Bos taurus RPS19 Small ribosomal subunit protein eS19 [Q32PD5]

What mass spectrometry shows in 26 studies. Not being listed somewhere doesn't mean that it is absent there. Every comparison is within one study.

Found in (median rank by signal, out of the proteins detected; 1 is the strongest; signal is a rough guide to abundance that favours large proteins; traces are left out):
• soft palate epithelial cells (Bos taurus with Foot-and-mouth disease virus) | rank 55 of 2400 (1 study)
• myoblasts | rank 92 of 4800 (1 study)
• MDBK cells | rank 95 of 3100 (1 study)
• MDBK cells (Bos taurus with Caprine alphaherpesvirus 1) | rank 100 of 3100 (1 study)
• testis | rank 190 of 4400 (1 study)
• granulosa cells | rank 200 of 4100 (1 study)
• cumulus cells | rank 230 of 2100 (1 study)
• blastocyst | rank 290 of 2200 (2 studies, 170 to 420)
• endometrial epithelial cells | rank 290 of 1700 (1 study)
• anterior pituitary | rank 440 of 3800 (1 study)
• liver | rank 230 of 720 (1 study)
• corpus luteum | rank 390 of 1700 (1 study)
• kidney | rank 860 of 5200 (1 study)
• submandibular gland | rank 710 of 3100 (1 study)
• peripheral blood lymphocytes | rank 570 of 1900 (1 study)
• rumen epithelium | rank 800 of 3000 (1 study)
• oocytes | rank 360 of 560 (1 study)
• 4-6 cell embryo | rank 660 of 1600 (1 study)
• 8-12 cell embryo | rank 730 of 1600 (1 study)
• milk somatic cells | rank 730 of 1500 (1 study)
• cerebral cortex | rank 710 of 1200 (1 study)
• arcuate nucleus | rank 2200 of 4300 (1 study)

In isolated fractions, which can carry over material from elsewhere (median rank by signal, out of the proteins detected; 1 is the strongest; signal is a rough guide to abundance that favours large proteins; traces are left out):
• lens cortex, insoluble fraction | rank 210 of 1200 (1 study)
• blood serum, filter-retained particles | rank 250 of 1100 (1 study)
• liver, membranes | rank 280 of 1000 (1 study)
• uterine fluid, extracellular vesicles | rank 390 of 1600 (2 studies, 320 to 460)

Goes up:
• blastocyst vs 8-12 cell stage — pools of 4 in vivo-developed embryos from Holstein donor cows — 2.5x (n=4)

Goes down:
• estrous cycle day 8-12 vs day 5-7 — corpus luteum of German Fleckvieh dairy cows — 2x (n=8)
• conventional differentiation medium vs undifferentiated myoblasts in myoblast medium — primary bovine myoblast lines derived from skeletal muscle and expanded in culture — 2x (n=2)

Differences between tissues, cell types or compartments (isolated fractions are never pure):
• outer cortex region 1 vs outer cortex region 2 — insoluble fraction of lens cortex fiber cells from bovine lenses — 2.4x higher (n=4)
• outer cortex region 2 vs inner cortex — insoluble fraction of lens cortex fiber cells from bovine lenses — 18x higher (n=4)